# Leucine-rich repeat-containing protein 57 (LRRC57) in Bos taurus [Q17QC1]

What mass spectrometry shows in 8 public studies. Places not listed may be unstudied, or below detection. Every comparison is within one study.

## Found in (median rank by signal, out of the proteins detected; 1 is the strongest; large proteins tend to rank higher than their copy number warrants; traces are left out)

sperm: rank 790 of 1700 (3 studies, 780 to 1100)
kidney: rank 1900 of 5200 (1 study)
arcuate nucleus: rank 2000 of 4300 (1 study)
anterior pituitary: rank 2600 of 3800 (1 study)
myoblasts: rank 2900 of 4800 (1 study)

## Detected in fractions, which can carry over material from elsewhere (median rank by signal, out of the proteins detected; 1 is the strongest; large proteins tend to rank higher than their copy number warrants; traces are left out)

uterine fluid, extracellular vesicles: rank 270 of 2100 (1 study)
seminal plasma, extracellular vesicles: rank 270 of 1800 (1 study)